Small molecules in cecal contents of Swiss Webster mice colonized with a six-member defined gut community

Germ-free male Swiss Webster mice were colonized with six human gut bacteria, including the amino-acid-fermenting Clostridium sporogenes together with Bacteroides thetaiotaomicron, Edwardsiella tarda, Collinsella aerofaciens, Eubacterium rectale and Parabacteroides distasonis. Cecal contents were sampled from three sections of each cecum four weeks after colonization and profiled by HILIC LC-MS in positive mode against a library of authentic standards.

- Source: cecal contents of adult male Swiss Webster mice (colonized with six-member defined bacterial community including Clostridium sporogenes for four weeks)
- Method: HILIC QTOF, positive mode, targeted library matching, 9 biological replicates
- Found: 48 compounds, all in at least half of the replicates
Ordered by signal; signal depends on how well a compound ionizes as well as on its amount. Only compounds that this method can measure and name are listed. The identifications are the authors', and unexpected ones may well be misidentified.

- Creatinine
- Choline
- Leucine or Norleucine
- Arginine
- Glycerophosphocholine
- Phenylalanine
- Lysine
- Creatine
- Cadaverine
- Glutamic acid
- N6,N6,N6-Trimethyllysine
- Betaine
- Histidine
- Methionine
- Carnitine
- Citrulline
- Corticosterone or Reichstein's substance S
- Linolenic acid
- Tryptophan
- N-Acetyllysine
- N-Methyl-aspartic acid
- Methylnicotinic acid
- Acetylcholine
- Aspartic acid
- Phenylethanolamine
- Tyrosine
- Adipic acid
- Cytosine
- 1-Aminocyclopropane-1-carboxylic acid
- Biliverdin
- Adenine
- Agmatine
- 5,6-Dihydrothymine
- Tauroursodeoxycholic acid
- Ursocholic acid
- 5-Valerolactone
- Cortisone
- Catechol
- Spermine
- Cinnamic acid
- Trigonelline
- 5-Methoxyindole-3-acetic acid
- Lithocholic acid
- Taurine
- Deoxycytidine
- Carnosine
- 3,5-Dimethoxyphenol
- Heptanoic acid

Creatinine and choline give the strongest signals, followed by free amino acids and glycerophosphocholine. Cadaverine, from bacterial lysine decarboxylation, ranks among the top ten, and agmatine is also detected. Ranks reflect electrospray response as well as abundance.